== gamt Guanidinoacetate N-methyltransferase in Danio rerio [Q71N41] ==

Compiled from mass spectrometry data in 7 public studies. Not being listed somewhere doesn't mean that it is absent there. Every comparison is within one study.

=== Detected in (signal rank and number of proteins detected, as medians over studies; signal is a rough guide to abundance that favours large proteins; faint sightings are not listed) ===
• liver	rank 230 of 3000 (2 studies, 140 to 320)
• embryo	rank 690 of 7700 (1 study)
• larval trunk	rank 1000 of 5700 (1 study)
• ventricle	rank 1000 of 5000 (1 study)
• larva	rank 1400 of 6000 (1 study)
• testis	rank 740 of 1100 (1 study)
• heart	rank 770 of 1200 (1 study)
• atrium	rank 1900 of 5300 (1 study)